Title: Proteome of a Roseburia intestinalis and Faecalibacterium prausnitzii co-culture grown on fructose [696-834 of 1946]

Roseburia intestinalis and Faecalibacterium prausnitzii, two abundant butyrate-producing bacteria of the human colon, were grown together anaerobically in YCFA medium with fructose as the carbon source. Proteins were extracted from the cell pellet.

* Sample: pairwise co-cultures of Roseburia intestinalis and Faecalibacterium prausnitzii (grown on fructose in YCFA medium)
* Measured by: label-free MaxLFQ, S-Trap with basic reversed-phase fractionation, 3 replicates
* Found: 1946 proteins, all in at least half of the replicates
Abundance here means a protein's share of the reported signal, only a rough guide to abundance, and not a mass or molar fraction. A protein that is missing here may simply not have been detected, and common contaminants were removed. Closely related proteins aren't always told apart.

696. WP_005934693.1 – DUF1015 domain-containing protein from Faecalibacterium prausnitzii: 0.019%
697. WP_005930258.1 – ATP synthase F1 subunit epsilon from Faecalibacterium prausnitzii: 0.019%
698. WP_005934198.1 – arginine repressor ArgR from Faecalibacterium prausnitzii: 0.019%
699. WP_015522243.1 – Mrp/NBP35 family ATP-binding protein from Roseburia intestinalis: 0.019%
700. WP_022111725.1 – ornithine carbamoyltransferase from Roseburia intestinalis: 0.019%
701. WP_006858175.1 – hypothetical protein from Roseburia intestinalis: 0.019%
702. WP_098923798.1 – ATP synthase F1 subunit gamma from Faecalibacterium prausnitzii: 0.019%
703. WP_005934447.1 – GntR family transcriptional regulator from Faecalibacterium prausnitzii: 0.019%
704. WP_015520692.1 – RpiB/LacA/LacB family sugar-phosphate isomerase from Roseburia intestinalis: 0.019%
705. WP_005930078.1 – 16S rRNA (guanine(966)-N(2))-methyltransferase RsmD from Faecalibacterium prausnitzii: 0.019%
706. WP_005932353.1 – rod shape-determining protein from Faecalibacterium prausnitzii: 0.019%
707. WP_015521551.1 – M18 family aminopeptidase from Roseburia intestinalis: 0.019%
708. WP_005933450.1 – zinc-ribbon domain-containing protein from Faecalibacterium prausnitzii: 0.019%
709. WP_005932825.1 – nicotinate phosphoribosyltransferase from Faecalibacterium prausnitzii: 0.019%
710. WP_006856722.1 – ABC transporter substrate-binding protein from Roseburia intestinalis: 0.019%
711. WP_015559942.1 – tryptophan--tRNA ligase from Roseburia intestinalis: 0.019%
712. WP_006858213.1 – pyruvate kinase from Roseburia intestinalis: 0.019%
713. WP_006856634.1 – 50S ribosomal protein L9 from Roseburia intestinalis: 0.019%
714. WP_005936170.1 – rod shape-determining protein from Faecalibacterium prausnitzii: 0.019%
715. WP_005934864.1 – energy-coupling factor transporter ATPase from Faecalibacterium prausnitzii: 0.019%
716. WP_005934901.1 – preprotein translocase subunit SecY from Faecalibacterium prausnitzii: 0.019%
717. WP_005929188.1 – HAD family hydrolase from Faecalibacterium prausnitzii: 0.019%
718. WP_005932926.1 – DegV family protein from Faecalibacterium prausnitzii: 0.019%
719. WP_005930069.1 – 16S rRNA (cytosine(1402)-N(4))-methyltransferase RsmH from Faecalibacterium prausnitzii: 0.019%
720. WP_006856297.1 – response regulator transcription factor from Roseburia intestinalis: 0.019%
721. WP_005935175.1 – DegV family protein from Faecalibacterium prausnitzii: 0.019%
722. WP_005934385.1 – YlbF family regulator from Faecalibacterium prausnitzii: 0.019%
723. WP_006856056.1 – DNA-directed RNA polymerase subunit omega from Roseburia intestinalis: 0.019%
724. WP_097770603.1 – PDZ domain-containing protein from Faecalibacterium prausnitzii: 0.019%
725. WP_005934826.1 – NAD(P)/FAD-dependent oxidoreductase from Faecalibacterium prausnitzii: 0.018%
726. WP_134523303.1 – ribosome maturation factor RimP from Roseburia intestinalis: 0.018%
727. WP_005932916.1 – preprotein translocase subunit SecA from Faecalibacterium prausnitzii: 0.018%
728. WP_005932760.1 – 2Fe-2S iron-sulfur cluster binding domain-containing protein from Faecalibacterium prausnitzii: 0.018%
729. WP_005929599.1 – DUF3048 domain-containing protein from Faecalibacterium prausnitzii: 0.018%
730. WP_006856629.1 – alpha-galactosidase from Roseburia intestinalis: 0.018%
731. WP_006858550.1 – phosphoribosylaminoimidazolecarboxamide formyltransferase from Roseburia intestinalis: 0.018%
732. WP_006855265.1 – ATP synthase F1 subunit delta from Roseburia intestinalis: 0.018%
733. WP_005935899.1 – cell division protein FtsK from Faecalibacterium prausnitzii: 0.018%
734. WP_005929155.1 – YidC/Oxa1 family membrane protein insertase from Faecalibacterium prausnitzii: 0.018%
735. WP_006855234.1 – HPr(Ser) kinase/phosphatase from Roseburia intestinalis: 0.018%
736. WP_005929274.1 – dihydroorotate dehydrogenase electron transfer subunit from Faecalibacterium prausnitzii: 0.018%
737. WP_005934719.1 – RpiB/LacA/LacB family sugar-phosphate isomerase from Faecalibacterium prausnitzii: 0.018%
738. WP_005934937.1 – redox-sensing transcriptional repressor Rex from Faecalibacterium prausnitzii: 0.018%
739. WP_006856440.1 – ATP-dependent Clp protease ATP-binding subunit from Roseburia intestinalis: 0.018%
740. WP_005932148.1 – peptidase domain-containing ABC transporter from Faecalibacterium prausnitzii: 0.018%
741. WP_006856974.1 – hypothetical protein from Roseburia intestinalis: 0.018%
742. WP_006858039.1 – protein-glutamate O-methyltransferase CheR from Roseburia intestinalis: 0.018%
743. WP_035395013.1 – UDP-N-acetylglucosamine 1-carboxyvinyltransferase from Faecalibacterium prausnitzii: 0.018%
744. WP_005935533.1 – ribonuclease III from Faecalibacterium prausnitzii: 0.018%
745. WP_006859165.1 – RNA polymerase sigma factor RpoD from Roseburia intestinalis: 0.018%
746. WP_005934712.1 – tRNA (guanosine(46)-N7)-methyltransferase TrmB from Faecalibacterium prausnitzii: 0.018%
747. WP_005929006.1 – ferrous iron transport protein B from Faecalibacterium prausnitzii: 0.018%
748. WP_006858556.1 – aminopeptidase P family protein from Roseburia intestinalis: 0.018%
749. WP_005934709.1 – 4-alpha-glucanotransferase from Faecalibacterium prausnitzii: 0.018%
750. WP_005932387.1 – hypothetical protein from Faecalibacterium prausnitzii: 0.018%
751. WP_005932961.1 – carbohydrate ABC transporter substrate-binding protein from Faecalibacterium prausnitzii: 0.018%
752. WP_006858828.1 – anaerobic ribonucleoside-triphosphate reductase from Roseburia intestinalis: 0.018%
753. WP_006857014.1 – 4-hydroxy-tetrahydrodipicolinate synthase from Roseburia intestinalis: 0.017%
754. WP_005934944.1 – carbohydrate ABC transporter permease from Faecalibacterium prausnitzii: 0.017%
755. WP_044998981.1 – translational GTPase TypA from Roseburia intestinalis: 0.017%
756. WP_006858323.1 – rod shape-determining protein from Roseburia intestinalis: 0.017%
757. WP_005935188.1 – ABC transporter ATP-binding protein from Faecalibacterium prausnitzii: 0.017%
758. WP_099357279.1 – molecular chaperone DnaK from Faecalibacterium prausnitzii: 0.017%
759. WP_006857198.1 – O-acetylhomoserine aminocarboxypropyltransferase/cysteine synthase from Roseburia intestinalis: 0.017%
760. WP_099357325.1 – sodium ion-translocating decarboxylase subunit beta from Faecalibacterium prausnitzii: 0.017%
761. WP_006858278.1 – carbohydrate ABC transporter permease, partial from Roseburia intestinalis: 0.017%
762. WP_005928402.1 – peptide chain release factor 3 from Faecalibacterium prausnitzii: 0.017%
763. WP_006858095.1 – L-ribulose-5-phosphate 4-epimerase from Roseburia intestinalis: 0.017%
764. WP_099357181.1 – threonine synthase from Faecalibacterium prausnitzii: 0.017%
765. WP_005930275.1 – F0F1 ATP synthase subunit B from Faecalibacterium prausnitzii: 0.017%
766. WP_005934858.1 – ATP-dependent Clp protease ATP-binding subunit from Faecalibacterium prausnitzii: 0.017%
767. WP_134523252.1 – chemotaxis protein from Roseburia intestinalis: 0.017%
768. WP_006856451.1 – protein translocase subunit SecDF from Roseburia intestinalis: 0.017%
769. WP_035393272.1 – flagellar protein FliT from Faecalibacterium prausnitzii: 0.017%
770. WP_005932117.1 – class I SAM-dependent RNA methyltransferase from Faecalibacterium prausnitzii: 0.017%
771. WP_006855247.1 – pyridoxal phosphate-dependent aminotransferase from Roseburia intestinalis: 0.017%
772. WP_035394990.1 – U32 family peptidase from Faecalibacterium prausnitzii: 0.017%
773. WP_005928686.1 – twin-arginine translocation signal domain-containing protein from Faecalibacterium prausnitzii: 0.017%
774. WP_006856009.1 – 5-dehydro-4-deoxy-D-glucuronate isomerase from Roseburia intestinalis: 0.017%
775. WP_006855602.1 – glycosylase from Roseburia intestinalis: 0.017%
776. WP_005932816.1 – ABC transporter ATP-binding protein from Faecalibacterium prausnitzii: 0.017%
777. WP_082241363.1 – pyridoxal 5'-phosphate synthase glutaminase subunit PdxT from Roseburia intestinalis: 0.017%
778. WP_006857119.1 – zinc ribbon domain-containing protein from Roseburia intestinalis: 0.017%
779. WP_044998651.1 – glucuronate isomerase from Roseburia intestinalis: 0.017%
780. WP_005932696.1 – methionyl-tRNA formyltransferase from Faecalibacterium prausnitzii: 0.017%
781. WP_005930495.1 – galactokinase from Faecalibacterium prausnitzii: 0.017%
782. WP_035394621.1 – molecular chaperone DnaJ from Faecalibacterium prausnitzii: 0.017%
783. WP_006856302.1 – proline--tRNA ligase from Roseburia intestinalis: 0.017%
784. WP_099357346.1 – GntR family transcriptional regulator from Faecalibacterium prausnitzii: 0.017%
785. WP_005933894.1 – Mrp/NBP35 family ATP-binding protein from Faecalibacterium prausnitzii: 0.017%
786. WP_015559543.1 – dTDP-4-dehydrorhamnose reductase from Roseburia intestinalis: 0.016%
787. WP_044998757.1 – glycoside hydrolase family 31 protein from Roseburia intestinalis: 0.016%
788. WP_005930096.1 – hypothetical protein from Faecalibacterium prausnitzii: 0.016%
789. WP_006857643.1 – SH3 domain-containing protein from Roseburia intestinalis: 0.016%
790. WP_005935210.1 – hypothetical protein from Faecalibacterium prausnitzii: 0.016%
791. WP_005932370.1 – nitroreductase from Faecalibacterium prausnitzii: 0.016%
792. WP_005928516.1 – Sapep family Mn(2+)-dependent dipeptidase from Faecalibacterium prausnitzii: 0.016%
793. WP_035394393.1 – di-trans,poly-cis-decaprenylcistransferase from Faecalibacterium prausnitzii: 0.016%
794. WP_005932267.1 – NAD-dependent protein deacylase from Faecalibacterium prausnitzii: 0.016%
795. WP_006856246.1 – toxic anion resistance protein from Roseburia intestinalis: 0.016%
796. WP_006856060.1 – 16S rRNA (guanine(966)-N(2))-methyltransferase RsmD from Roseburia intestinalis: 0.016%
797. WP_006857475.1 – flagellar biosynthesis protein FlhF from Roseburia intestinalis: 0.016%
798. WP_099357186.1 – lipase from Faecalibacterium prausnitzii: 0.016%
799. WP_035393175.1 – 1-acyl-sn-glycerol-3-phosphate acyltransferase from Faecalibacterium prausnitzii: 0.016%
800. WP_005934433.1 – lipolytic enzyme, G-D-S-L from Faecalibacterium prausnitzii: 0.016%
801. WP_005931457.1 – APC family permease from Faecalibacterium prausnitzii: 0.016%
802. WP_005934949.1 – hypothetical protein from Faecalibacterium prausnitzii: 0.016%
803. WP_082241365.1 – motility protein A from Roseburia intestinalis: 0.016%
804. WP_006856752.1 – hypothetical protein from Roseburia intestinalis: 0.016%
805. WP_035393747.1 – 16S rRNA processing protein RimM from Faecalibacterium prausnitzii: 0.016%
806. WP_006857779.1 – fibronectin type III domain-containing protein from Roseburia intestinalis: 0.016%
807. WP_006858578.1 – acyl-CoA thioesterase from Roseburia intestinalis: 0.016%
808. WP_005935543.1 – type I DNA topoisomerase from Faecalibacterium prausnitzii: 0.016%
809. WP_005935208.1 – 23S rRNA (guanosine(2251)-2'-O)-methyltransferase RlmB from Faecalibacterium prausnitzii: 0.015%
810. WP_005934708.1 – diguanylate cyclase from Faecalibacterium prausnitzii: 0.015%
811. WP_006858755.1 – leucine--tRNA ligase from Roseburia intestinalis: 0.015%
812. WP_015560519.1 – NADP-dependent isocitrate dehydrogenase from Roseburia intestinalis: 0.015%
813. WP_005932019.1 – hypothetical protein from Faecalibacterium prausnitzii: 0.015%
814. WP_005934623.1 – ABC transporter ATP-binding protein from Faecalibacterium prausnitzii: 0.015%
815. WP_005932324.1 – NfeD family protein from Faecalibacterium prausnitzii: 0.015%
816. WP_006855146.1 – glutamine-hydrolyzing GMP synthase from Roseburia intestinalis: 0.015%
817. WP_005933461.1 – RNA-binding S4 domain-containing protein from Faecalibacterium prausnitzii: 0.015%
818. WP_015561252.1 – phosphoribosylformylglycinamidine cyclo-ligase from Roseburia intestinalis: 0.015%
819. WP_006857932.1 – ABC transporter substrate-binding protein/permease from Roseburia intestinalis: 0.015%
820. WP_005929195.1 – TrkA family potassium uptake protein from Faecalibacterium prausnitzii: 0.015%
821. WP_006855661.1 – HDOD domain-containing protein from Roseburia intestinalis: 0.015%
822. WP_006858100.1 – L-arabinose isomerase from Roseburia intestinalis: 0.015%
823. WP_005934209.1 – 4-hydroxy-tetrahydrodipicolinate reductase from Faecalibacterium prausnitzii: 0.015%
824. WP_035393217.1 – HAD family phosphatase from Faecalibacterium prausnitzii: 0.015%
825. WP_005931468.1 – altronate dehydratase from Faecalibacterium prausnitzii: 0.015%
826. WP_006858448.1 – ATP-dependent metallopeptidase FtsH/Yme1/Tma family protein from Roseburia intestinalis: 0.015%
827. WP_005931440.1 – gluconate 5-dehydrogenase from Faecalibacterium prausnitzii: 0.015%
828. WP_006856154.1 – DegV family protein from Roseburia intestinalis: 0.015%
829. WP_006856282.1 – NTP transferase domain-containing protein from Roseburia intestinalis: 0.015%
830. WP_006855809.1 – dihydroorotate dehydrogenase electron transfer subunit from Roseburia intestinalis: 0.015%
831. WP_006858657.1 – redox-regulated ATPase YchF from Roseburia intestinalis: 0.015%
832. WP_015559910.1 – IMP cyclohydrolase-like protein from Roseburia intestinalis: 0.015%
833. WP_006855264.1 – F0F1 ATP synthase subunit B from Roseburia intestinalis: 0.015%
834. WP_035393719.1 – DNA polymerase III subunit gamma/tau from Faecalibacterium prausnitzii: 0.015%